== Small molecules identified in human feces collected with swabs ==

Human stool was sampled with swabs and extracted. The extracts were analysed by reversed-phase liquid chromatography with tandem mass spectrometry in positive ion mode. Compounds were named by matching fragmentation spectra against reference libraries, which captures only a small part of what stool contains.

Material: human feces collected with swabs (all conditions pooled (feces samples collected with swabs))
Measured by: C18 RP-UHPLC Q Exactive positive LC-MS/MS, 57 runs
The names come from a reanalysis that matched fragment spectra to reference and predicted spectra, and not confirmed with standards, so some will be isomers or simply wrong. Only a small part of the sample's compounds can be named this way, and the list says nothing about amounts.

Tetrahydroharman-3-carboxylic acid: seen in 50 of 57 runs; Lithocholic acid: seen in 25 of 57 runs; Piperine: seen in 8 of 57 runs; 12-Ketolithocholic acid: seen in 7 of 57 runs; Methionine: seen in 7 of 57 runs; Azelaic acid: seen in 6 of 57 runs; Demethoxycurcumin: seen in 5 of 57 runs; Pantothenic acid: seen in 5 of 57 runs; Glycyl-phenylalanine: seen in 4 of 57 runs; Loliolide: seen in 4 of 57 runs; Valylproline: seen in 4 of 57 runs; Citrulline: seen in 3 of 57 runs; N1-Acetylspermidine: seen in 3 of 57 runs; Phenylalanylvaline: seen in 3 of 57 runs; Riboflavin: seen in 3 of 57 runs.

Secondary bile acids made by gut bacteria, lithocholic acid and 12-ketolithocholic acid, appear alongside diet-derived compounds such as piperine from black pepper, demethoxycurcumin from turmeric and the plant metabolite loliolide. Small dipeptides, amino acids and vitamins such as pantothenic acid and riboflavin are also identified.